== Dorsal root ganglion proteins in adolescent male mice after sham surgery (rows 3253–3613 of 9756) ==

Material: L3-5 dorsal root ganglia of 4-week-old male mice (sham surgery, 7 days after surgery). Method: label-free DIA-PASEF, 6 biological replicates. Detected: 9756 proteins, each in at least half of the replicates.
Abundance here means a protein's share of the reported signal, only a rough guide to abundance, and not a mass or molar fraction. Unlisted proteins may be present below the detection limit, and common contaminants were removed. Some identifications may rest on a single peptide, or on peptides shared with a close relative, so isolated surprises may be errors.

Caspase recruitment domain-containing protein 19 (Card19): 52 ppm; Rab3 GTPase-activating protein catalytic subunit (Rab3gap1): 52 ppm; WD repeat-containing protein 11 (Wdr11): 52 ppm; SNW domain-containing protein 1 (Snw1): 52 ppm; Leukemia inhibitory factor receptor (Lifr): 52 ppm; Multifunctional methyltransferase subunit TRM112-like protein (Trmt112): 52 ppm; Pyruvate dehydrogenase phosphatase regulatory subunit, mitochondrial (Pdpr): 52 ppm; Importin-9 (Ipo9): 52 ppm; Maleylacetoacetate isomerase (Gstz1): 52 ppm; Ubiquitin-like protein 3 (Ubl3): 52 ppm; Coiled-coil domain-containing protein 91 (Ccdc91): 52 ppm; Vacuolar protein sorting-associated protein 52 homolog (Vps52): 52 ppm; CTP synthase 2 (Ctps2): 52 ppm; Target of rapamycin complex subunit LST8 (Mlst8): 52 ppm; Signal peptidase complex subunit 3 (Spcs3): 52 ppm; NADH dehydrogenase [ubiquinone] 1 alpha subcomplex assembly factor 3 (Ndufaf3): 52 ppm; Sacsin (Sacs): 52 ppm; Serine hydrolase RBBP9 (Rbbp9): 51 ppm; Mitochondrial import inner membrane translocase subunit Tim23 (Timm23): 51 ppm; Nucleoporin SEH1 (Seh1l): 51 ppm.
Elongator complex protein 3 (Elp3): 51 ppm; Tubulin--tyrosine ligase-like protein 12 (Ttll12): 51 ppm; GPI-anchor transamidase (Pigk): 51 ppm; PRKCA-binding protein (Pick1): 51 ppm; RanBP-type and C3HC4-type zinc finger-containing protein 1 (Rbck1): 51 ppm; DNA-directed RNA polymerases I, II, and III subunit RPABC3 (Polr2h): 51 ppm; ER membrane protein complex subunit 5 (Mmgt1): 51 ppm; LYR motif-containing protein 4 (Lyrm4): 51 ppm; Plasma membrane calcium-transporting ATPase 2 (Atp2b2): 51 ppm; Fas apoptotic inhibitory molecule 1 (Faim): 51 ppm; Intersectin-1 (Itsn1): 51 ppm; Syntaphilin (Snph/Sybu): 51 ppm; Nebl: 51 ppm; Serum paraoxonase/arylesterase 2 (Pon2): 51 ppm; Acyl-coenzyme A thioesterase MBLAC2 (Mblac2): 51 ppm; E3 ubiquitin-protein ligase DTX3L (Dtx3l): 51 ppm; Integrin alpha-1 (Itga1): 51 ppm; Collagen alpha-1(XI) chain (Col11a1/Col5a1): 51 ppm; SEC14-like protein 2 (Sec14l2): 51 ppm; Syntaxin-5 (Stx5): 51 ppm.
LIM domain-containing protein 1 (Limd1): 51 ppm; Uracil phosphoribosyltransferase homolog (Uprt): 51 ppm; Transcription elongation regulator 1 (Tcerg1): 51 ppm; Son of sevenless homolog 1 (Sos1): 51 ppm; Allograft inflammatory factor 1-like (Aif1l): 51 ppm; Histone H2B type 2-E (H2bc21): 51 ppm; Protein LZIC (Lzic): 51 ppm; 1-acyl-sn-glycerol-3-phosphate acyltransferase alpha (Agpat1): 51 ppm; Metal transporter CNNM3 (Cnnm3): 51 ppm; Leucine zipper protein 1 (Luzp1): 51 ppm; Protein disulfide-isomerase A5 (Pdia5): 51 ppm; Probable cytosolic iron-sulfur protein assembly protein CIAO1 (Ciao1): 51 ppm; Membrane progesterone receptor epsilon (Paqr9): 51 ppm; Vitamin K epoxide reductase complex subunit 1-like protein 1 (Vkorc1l1): 51 ppm; COMM domain-containing protein 1 (Commd1): 51 ppm; Fatty-acid amide hydrolase 1 (Faah): 51 ppm; Serine/threonine-protein kinase 38-like (Stk38l): 51 ppm; Xaa-Pro aminopeptidase 3 (Xpnpep3): 51 ppm; Excitatory amino acid transporter 1 (Slc1a3): 51 ppm; Transmembrane protein 126A (Tmem126a): 51 ppm.
COP9 signalosome complex subunit 7b (Cops7b): 51 ppm; Eukaryotic translation initiation factor 4E type 3 (Eif4e3): 51 ppm; Endoplasmic reticulum-Golgi intermediate compartment protein 2 (Ergic2): 51 ppm; Tripartite motif-containing protein 3 (Trim3): 51 ppm; Glutamate--cysteine ligase catalytic subunit (Gclc): 51 ppm; Arginyl-tRNA--protein transferase 1 (Ate1): 51 ppm; Peroxisomal targeting signal 1 receptor (Pex5): 51 ppm; 5'-AMP-activated protein kinase subunit beta-2 (Prkab2): 50 ppm; Neuronal membrane glycoprotein M6-a (Gpm6a): 50 ppm; Lysine-specific histone demethylase 1A (Kdm1a): 50 ppm; G-rich sequence factor 1 (Grsf1): 50 ppm; Zinc finger RNA-binding protein (Zfr): 50 ppm; Protein OS-9 (Os9): 50 ppm; Proliferating cell nuclear antigen (Pcna): 50 ppm; Phosphatidylinositol 4-kinase type 2-alpha (Pi4k2a): 50 ppm; Junctional adhesion molecule A (F11r): 50 ppm; TGF-beta-activated kinase 1 and MAP3K7-binding protein 1 (Tab1): 50 ppm; Small ribosomal subunit protein uS15m (Mrps15): 50 ppm; Synaptojanin-2-binding protein (Synj2bp): 50 ppm; 2-methoxy-6-polyprenyl-1,4-benzoquinol methylase, mitochondrial (Coq5): 50 ppm.
AP-1 complex subunit sigma-1A (Ap1s1): 50 ppm; Inositol 1,4,5-trisphosphate-gated calcium channel ITPR2 (Itpr2/Itpr3): 50 ppm; Nuclear pore complex protein Nup54 (Nup54): 50 ppm; Tyrosine-protein kinase HCK (Hck): 50 ppm; Huntingtin-interacting protein K (Hypk): 50 ppm; Zinc transporter SLC39A7 (Slc39a7): 50 ppm; Tether containing UBX domain for GLUT4 (Aspscr1): 50 ppm; Metalloreductase STEAP4 (Steap4): 50 ppm; Protein BUD31 homolog (Bud31): 50 ppm; CTTNBP2 N-terminal-like protein (Cttnbp2nl): 50 ppm; Trafficking protein particle complex subunit 10 (Trappc10): 50 ppm; Rho guanine nucleotide exchange factor 7 (Arhgef7): 50 ppm; Peptide-N(4)-(N-acetyl-beta-glucosaminyl)asparagine amidase (Ngly1): 50 ppm; Interferon-induced, double-stranded RNA-activated protein kinase (Eif2ak2): 50 ppm; ATP-sensitive inward rectifier potassium channel 10 (Kcnj10): 50 ppm; DNA topoisomerase 3-beta-1 (Top3b): 50 ppm; Phosphatidylinositol-3,5-bisphosphate 3-phosphatase MTMR6 (Mtmr6): 50 ppm; Pleckstrin homology-like domain family A member 3 (Phlda3): 50 ppm; Constitutive coactivator of PPAR-gamma-like protein 2 (Fam120c): 50 ppm; Ras-related protein Rab-24 (Rab24): 50 ppm.
GDP-L-fucose synthase (Gfus): 50 ppm; Lambda-crystallin homolog (Cryl1): 50 ppm; Acyl-coenzyme A thioesterase THEM5 (Them5): 50 ppm; Melanoma-associated antigen D1 (Maged1): 50 ppm; Inosine-5'-monophosphate dehydrogenase 1 (Impdh1): 50 ppm; Serine protease 56 (Prss56): 50 ppm; Coronin-2A (Coro2a): 50 ppm; Serine palmitoyltransferase 2 (Sptlc2): 50 ppm; Transducin beta-like protein 3 (Tbl3): 50 ppm; Complement C1s-1 subcomponent (C1s1): 50 ppm; Elongator complex protein 1 (Elp1): 50 ppm; RNA-binding protein 12 (Rbm12): 50 ppm; Transcription elongation factor A protein-like 5 (Tceal5): 49 ppm; Dihydroxyacetone phosphate acyltransferase (Gnpat): 49 ppm; BUB3-interacting and GLEBS motif-containing protein ZNF207 (Znf207): 49 ppm; Ankyrin repeat and MYND domain-containing protein 2 (Ankmy2): 49 ppm; Ethanolamine kinase 1 (Etnk1): 49 ppm; RNA-binding protein 26 (Rbm26): 49 ppm; SURP and G-patch domain-containing protein 2 (Sugp2): 49 ppm; Diacylglycerol kinase epsilon (Dgke): 49 ppm.
Large ribosomal subunit protein mL62 (Mrpl58): 49 ppm; Conserved oligomeric Golgi complex subunit 2 (Cog2): 49 ppm; Uridine-cytidine kinase-like 1 (Uckl1): 49 ppm; GDP-fucose protein O-fucosyltransferase 1 (Pofut1): 49 ppm; Guanine nucleotide-binding protein subunit beta-5 (Gnb5): 49 ppm; Rho guanine nucleotide exchange factor 10 (Arhgef10): 49 ppm; DEP domain-containing mTOR-interacting protein (Deptor): 49 ppm; Large ribosomal subunit protein mL63 (Mrpl57): 49 ppm; Ceramide synthase 4 (Cers4): 49 ppm; Rho-related GTP-binding protein RhoC (Rhoc): 49 ppm; Centrin-2 (Cetn2): 49 ppm; RNA polymerase-associated protein LEO1 (Leo1): 49 ppm; Septin-10 (Septin10): 49 ppm; Sorting nexin-32 (Snx32): 49 ppm; Selenocysteine insertion sequence-binding protein 2-like (Secisbp2l): 49 ppm; Small integral membrane protein 1 (Smim1): 49 ppm; Stomatin-like protein 3 (Stoml3): 49 ppm; Rbm10: 49 ppm; Phosphoribosylformylglycinamidine synthase (Pfas): 49 ppm; KH domain-containing, RNA-binding, signal transduction-associated protein 3 (Khdrbs3): 49 ppm.
Complement C1q subcomponent subunit C (C1qc): 49 ppm; Cadherin-2 (Cdh2): 49 ppm; Nuclear receptor coactivator 7 (Ncoa7): 49 ppm; SUN domain-containing protein 1 (Sun1): 49 ppm; Carboxypeptidase Q (Cpq): 49 ppm; Neuronal cell adhesion molecule (Nrcam): 49 ppm; Protein S100-A16 (S100a16): 49 ppm; F-box only protein 22 (Fbxo22): 49 ppm; Bis(5'-adenosyl)-triphosphatase enpp4 (Enpp4): 49 ppm; RNA binding motif protein, X-linked-like-1 (Rbmxl1): 49 ppm; Rab11 family-interacting protein 5 (Rab11fip5): 49 ppm; Adenylate cyclase type 3 (Adcy3): 49 ppm; GRB2-associated-binding protein 1 (Gab1): 49 ppm; Arginase-1 (Arg1): 49 ppm; ADP-dependent glucokinase (Adpgk): 49 ppm; RNA polymerase II subunit A C-terminal domain phosphatase SSU72 (Ssu72): 49 ppm; Guanine nucleotide exchange factor MSS4 (Rabif): 48 ppm; Adhesion G-protein coupled receptor V1 (Adgrv1/Ppl): 48 ppm; YLP motif-containing protein 1 (Ylpm1): 48 ppm; Abl interactor 2 (Abi2): 48 ppm.
Squalene monooxygenase (Sqle): 48 ppm; Neuronal-specific septin-3 (Septin3): 48 ppm; Guanine nucleotide-binding protein G(z) subunit alpha (Gnaz): 48 ppm; Katanin p60 ATPase-containing subunit A-like 1 (Katnal1): 48 ppm; Myocardin-related transcription factor B (Mrtfb): 48 ppm; Epsin-2 (Epn2): 48 ppm; Activity-dependent neuroprotector homeobox protein (Adnp): 48 ppm; Actin-associated protein FAM107A (Fam107a): 48 ppm; Neural cell adhesion molecule 2 (Ncam2): 48 ppm; Cdc42 effector protein 1 (Cdc42ep1): 48 ppm; Protein HTATIP2 (Htatip2): 48 ppm; Cleavage stimulation factor subunit 1 (Cstf1): 48 ppm; TRIO and F-actin-binding protein (Triobp): 48 ppm; FACT complex subunit SPT16 (Supt16h): 48 ppm; Regulating synaptic membrane exocytosis protein 2 (Rims2): 48 ppm; Proteasome activator complex subunit 3 (Psme3): 48 ppm; Large ribosomal subunit protein mL41 (Mrpl41): 48 ppm; Serine/threonine-protein kinase MRCK beta (Cdc42bpb): 48 ppm; RING-type E3 ubiquitin-protein ligase PPIL2 (Ppil2): 48 ppm; E3 ubiquitin-protein ligase TRIM11 (Trim11): 48 ppm.
Collagen alpha-6(VI) chain (Col6a6): 48 ppm; RISC-loading complex subunit TARBP2 (Tarbp2): 48 ppm; Succinate dehydrogenase [ubiquinone] cytochrome b small subunit, mitochondrial (Sdhd): 48 ppm; La-related protein 4B (Larp4b): 48 ppm; Apolipoprotein C-I (Apoc1): 48 ppm; Switch-associated protein 70 (Swap70): 48 ppm; Ubiquitin carboxyl-terminal hydrolase 4 (Usp4): 48 ppm; Protein transport protein Sec16A (Sec16a): 48 ppm; Protein-arginine deiminase type-2 (Padi2): 48 ppm; Complex I assembly factor TIMMDC1, mitochondrial (Timmdc1): 48 ppm; Golgin subfamily A member 3 (Golga3): 48 ppm; AMP deaminase 3 (Ampd3): 48 ppm; Synaptotagmin-11 (Syt11): 48 ppm; WD repeat-containing protein 26 (Wdr26): 48 ppm; Pleckstrin homology domain-containing family A member 6 (Plekha6): 48 ppm; Vacuolar-sorting protein SNF8 (Snf8): 48 ppm; Large ribosomal subunit protein mL64 (Gadd45gip1): 48 ppm; Transcription factor 20 (Tcf20): 48 ppm; Lon protease homolog 2, peroxisomal (Lonp2): 48 ppm; Selenoprotein M (Selenom): 48 ppm.
Mitochondrial inner membrane protein Mpv17 (Mpv17): 48 ppm; Kinesin-associated protein 3 (Kifap3): 48 ppm; Membrane-associated guanylate kinase, WW and PDZ domain-containing protein 1 (Magi1): 48 ppm; A-kinase anchor protein 9 (Akap9): 48 ppm; Neuromodulin (Gap43): 48 ppm; THO complex subunit 3 (Thoc3): 48 ppm; Fatty acid 2-hydroxylase (Fa2h): 48 ppm; Septin-4 (Septin4): 48 ppm; Large ribosomal subunit protein mL37 (Mrpl37): 48 ppm; DDB1- and CUL4-associated factor 8 (Dcaf8): 48 ppm; Proton-transporting V-type ATPase complex assembly regulator TMEM9 (Tmem9/Tmem9b): 48 ppm; Uridine-cytidine kinase 1 (Uck1): 48 ppm; Zinc finger protein-like 1 (Zfpl1): 48 ppm; Phospholipid transfer protein C2CD2L (C2cd2l): 48 ppm; SRSF protein kinase 2 (Srpk2): 47 ppm; Acyl-coenzyme A thioesterase 11 (Acot11): 47 ppm; Conserved oligomeric Golgi complex subunit 6 (Cog6): 47 ppm; Serine/threonine-protein kinase Nek9 (Nek9): 47 ppm; Heparin cofactor 2 (Serpind1): 47 ppm; Microfibrillar-associated protein 2 (Mfap2): 47 ppm.
N-acetylgalactosamine kinase (Galk2): 47 ppm; Peptidyl-prolyl cis-trans isomerase NIMA-interacting 4 (Pin4): 47 ppm; Anoctamin-10 (Ano10): 47 ppm; DnaJ homolog subfamily B member 2 (Dnajb2): 47 ppm; Double zinc ribbon and ankyrin repeat-containing protein 1 (Dzank1): 47 ppm; Kinesin-like protein KIF13A (Kif13a): 47 ppm; S-adenosylmethionine synthase isoform type-1 (Mat1a/Mat2a): 47 ppm; Myosin light chain kinase, smooth muscle (Mylk): 47 ppm; Zinc finger CCCH domain-containing protein 15 (Zc3h15): 47 ppm; Ras-related protein Rab-3C (Rab3c): 47 ppm; SH3 domain-binding protein 4 (Sh3bp4): 47 ppm; BolA-like protein 2 (Bola2): 47 ppm; Calcium-transporting ATPase type 2C member 1 (Atp2c1): 47 ppm; Rho guanine nucleotide exchange factor 40 (Arhgef40): 47 ppm; N-acetylglucosamine-6-sulfatase (Gns): 47 ppm; Solute carrier family 35 member F6 (Slc35f6): 47 ppm; Threonine--tRNA ligase, mitochondrial (Tars2): 47 ppm; Coiled-coil domain-containing protein 127 (Ccdc127): 47 ppm; ADP-ribosylhydrolase ARH3 (Adprs): 47 ppm; Four and a half LIM domains protein 3 (Fhl3): 47 ppm.
Ubiquitin-conjugating enzyme E2 variant 3 (Uevld): 47 ppm; Ribosome-recycling factor, mitochondrial (Mrrf): 47 ppm; Pre-mRNA-splicing factor 38B (Prpf38b): 47 ppm; High mobility group nucleosome-binding domain-containing protein 3 (Hmgn3): 47 ppm; MAP/microtubule affinity-regulating kinase 3 (Mark3): 47 ppm; Sodium/hydrogen exchanger 9 (Slc9a9): 47 ppm; Large ribosomal subunit protein uL24m (Mrpl24): 47 ppm; Dedicator of cytokinesis protein 10 (Dock10): 47 ppm; Peptidyl-prolyl cis-trans isomerase G (Ppig): 47 ppm; FAST kinase domain-containing protein 4 (Tbrg4): 47 ppm; Golgi SNAP receptor complex member 1 (Gosr1): 47 ppm; Mitochondrial import inner membrane translocase subunit TIM16 (Pam16): 47 ppm; Sushi-repeat-containing protein SRPX (Srpx): 47 ppm; Mitochondrial inner membrane protein OXA1L (Oxa1l): 47 ppm; Myc-associated zinc finger protein (Maz/Patz1): 47 ppm; Choline dehydrogenase, mitochondrial (Chdh): 47 ppm; Protein argonaute-2 (Ago2): 47 ppm; Complement component C8 beta chain (C8b): 47 ppm; Transmembrane protein 245 (Tmem245): 47 ppm; DnaJ homolog subfamily C member 16 (Dnajc16): 47 ppm.
Adenomatous polyposis coli protein (Apc): 47 ppm; Misshapen-like kinase 1 (Mink1): 47 ppm; Ubiquitin-associated protein 2 (Ubap2): 47 ppm; MANSC domain-containing protein 1 (Mansc1): 47 ppm; Versican core protein (Vcan): 47 ppm; Cleavage stimulation factor subunit 3 (Cstf3): 47 ppm; YTH domain-containing family protein 3 (Ythdf3): 46 ppm; Negative elongation factor D (Nelfcd): 46 ppm; Armadillo-like helical domain-containing protein 3 (Armh3): 46 ppm; Armadillo repeat-containing protein 10 (Armc10): 46 ppm; High mobility group protein B3 (Hmgb3): 46 ppm; Disco-interacting protein 2 homolog A (Dip2a): 46 ppm; Exocyst complex component 8 (Exoc8): 46 ppm; Breakpoint cluster region protein (Bcr): 46 ppm; Aldo-keto reductase family 1 member B7 (Akr1b7): 46 ppm; Antigen peptide transporter 1 (Tap1): 46 ppm; GPI-anchor transamidase component PIGT (Pigt): 46 ppm; NHL repeat-containing protein 2 (Nhlrc2): 46 ppm; Integrin beta-8 (Itgb8): 46 ppm; Cingulin (Cgn): 46 ppm.
AP-1 complex subunit sigma-2 (Ap1s2): 46 ppm; Protein FAM114A2 (Fam114a2): 46 ppm; Ragulator complex protein LAMTOR5 (Lamtor5): 46 ppm; ADP-ribosylation factor-related protein 1 (Arfrp1): 46 ppm; CREB/ATF bZIP transcription factor (Crebzf): 46 ppm; Ribosomal L1 domain-containing protein 1 (Rsl1d1): 46 ppm; Aldehyde dehydrogenase family 3 member B1 (Aldh3b1): 46 ppm; Guanylate kinase (Guk1): 46 ppm; Protein tyrosine phosphatase type IVA 1 (Ptp4a1/Ptp4a2): 46 ppm; Immunoglobulin kappa constant (Igkc): 46 ppm; Histone-arginine methyltransferase CARM1 (Carm1): 46 ppm; EGF-like repeat and discoidin I-like domain-containing protein 3 (Edil3): 46 ppm; Ubiquitin carboxyl-terminal hydrolase 10 (Usp10): 46 ppm; Double-strand-break repair protein rad21 homolog (Rad21): 46 ppm; GTP-binding protein Di-Ras2 (Diras2): 46 ppm; Holocytochrome c-type synthase (Hccs): 46 ppm; Serine/threonine-protein phosphatase 1 regulatory subunit 10 (Ppp1r10): 46 ppm; Ubiquitin-conjugating enzyme E2 R2 (Ube2r2): 46 ppm; Complement C1q subcomponent subunit B (C1qb): 46 ppm; Protein GOLM2 (Golm2): 46 ppm.
Protein canopy homolog 3 (Cnpy3): 46 ppm; DBIRD complex subunit ZNF326 (Znf326): 46 ppm; RNA-binding Raly-like protein (Ralyl): 46 ppm; Glutaredoxin-related protein 5, mitochondrial (Glrx5): 46 ppm; Collagen alpha-1(II) chain (Col2a1): 46 ppm; Transmembrane protein 201 (Tmem201): 46 ppm; Adenosine 3'-phospho 5'-phosphosulfate transporter 1 (Slc35b2): 46 ppm; Mitochondrial ubiquitin ligase activator of NFKB 1 (Mul1): 46 ppm; E3 ubiquitin-protein ligase listerin (Ltn1): 46 ppm; SLIT-ROBO Rho GTPase-activating protein 3 (Srgap3): 46 ppm; Calcium uptake protein 3, mitochondrial (Micu3): 46 ppm; Zinc finger ZZ-type and EF-hand domain-containing protein 1 (Zzef1): 46 ppm; Glutamine--fructose-6-phosphate aminotransferase [isomerizing] 1 (Gfpt1): 46 ppm; Large ribosomal subunit protein uL18m (Mrpl18): 46 ppm; Immunity-related GTPase family Q protein (Irgq): 46 ppm; Myosin-6 (Myh6/Myh7): 46 ppm; Neurabin-2 (Ppp1r9b): 46 ppm; Mitofusin-1 (Mfn1): 46 ppm; Calcium homeostasis endoplasmic reticulum protein (Cherp): 45 ppm; Cell division cycle 5-like protein (Cdc5l): 45 ppm.
FAD synthase (Flad1): 45 ppm; Phosphatidylglycerophosphatase and protein-tyrosine phosphatase 1 (Ptpmt1): 45 ppm; Large ribosomal subunit protein mL39 (Mrpl39): 45 ppm; Cyclin-G-associated kinase (Gak): 45 ppm; Large ribosomal subunit protein mL46 (Mrpl46): 45 ppm; Germinal-center associated nuclear protein (Mcm3ap): 45 ppm; Huntingtin-interacting protein 1-related protein (Hip1r): 45 ppm; IgG receptor FcRn large subunit p51 (Fcgrt): 45 ppm; GTPase-activating protein and VPS9 domain-containing protein 1 (Gapvd1): 45 ppm; Nuclear pore complex protein Nup88 (Nup88): 45 ppm; Coiled-coil domain-containing protein 22 (Ccdc22): 45 ppm; P2X purinoceptor 3 (P2rx3): 45 ppm; H2-K1: 45 ppm; Alcohol dehydrogenase 1 (Adh1): 45 ppm; Rho guanine nucleotide exchange factor 17 (Arhgef17): 45 ppm; Sorting nexin-10 (Snx10): 45 ppm; Rho GDP-dissociation inhibitor 2 (Arhgdib): 45 ppm; Secretogranin-3 (Scg3): 45 ppm; E3 ubiquitin-protein ligase HECTD3 (Hectd3): 45 ppm; Coiled-coil domain-containing protein 25 (Ccdc25): 45 ppm.
Peptidyl-prolyl cis-trans isomerase FKBP9 (Fkbp9): 45 ppm; Regulator of G-protein signaling 9-binding protein (Rgs9bp): 45 ppm; Nuclear pore complex protein Nup160 (Nup160): 45 ppm; Actin nucleation-promoting factor WASL (Wasl): 45 ppm; Small ribosomal subunit protein mS34 (Mrps34): 45 ppm; 24-hydroxycholesterol 7-alpha-hydroxylase (Cyp39a1): 45 ppm; Ribonucleoprotein PTB-binding 1 (Raver1): 45 ppm; Protein argonaute-1 (Ago1/Ago2): 45 ppm; Vesicle-associated membrane protein 7 (Vamp7): 45 ppm; Protein SON (Son): 45 ppm; CD2-associated protein (Cd2ap): 45 ppm; Bromodomain-containing protein 3 (Brd3/Brd4): 45 ppm; Required for meiotic nuclear division protein 1 homolog (Rmnd1): 45 ppm; 7-methylguanosine phosphate-specific 5'-nucleotidase (Nt5c3b): 45 ppm; 3-oxoacyl-[acyl-carrier-protein] reductase (Cbr4): 45 ppm; Cytochrome b-c1 complex subunit 10 (Uqcr11): 45 ppm; Phosphatidylinositol transfer protein beta isoform (Pitpnb): 45 ppm; N-alpha-acetyltransferase 35, NatC auxiliary subunit (Naa35): 44 ppm; Ubiquitin carboxyl-terminal hydrolase 13 (Usp13): 44 ppm; Nuclear cap-binding protein subunit 1 (Ncbp1): 44 ppm.
Myotubularin-related protein 13 (Sbf2): 44 ppm.